Title: Polar metabolites of human MCF7 breast cancer cells in low-serine medium

MCF7 is an estrogen receptor-positive human breast cancer cell line. These control cells carry a CRISPR guide against luciferase, a gene absent from human cells, and were switched to RPMI with reduced serine (50 µM, against 285 µM normally) for six hours. Polar metabolites were extracted, chemically derivatized and measured by gas chromatography-mass spectrometry.

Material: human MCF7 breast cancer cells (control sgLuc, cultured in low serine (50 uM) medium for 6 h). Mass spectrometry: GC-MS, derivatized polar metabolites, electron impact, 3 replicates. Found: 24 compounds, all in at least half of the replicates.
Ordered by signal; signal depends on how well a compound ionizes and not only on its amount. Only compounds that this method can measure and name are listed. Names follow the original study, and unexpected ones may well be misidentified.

Glutamic acid; Glutamine; Leucine; Isoleucine; Lactic acid; Aspartic acid; Glycine; Asparagine; Valine; Malic acid; Pyruvic acid; Methionine; Tyrosine; Hydroxyproline; Alanine; Proline; Threonine; Cysteine; Phenylalanine; Citric acid; Serine; Citrulline; Lysine; 2-Oxoglutaric acid.

Glutamate and glutamine lead the list, as expected for cells that rely on glutamine, and the branched-chain amino acids leucine and isoleucine follow. Serine sits low, which fits the reduced serine supply in the medium.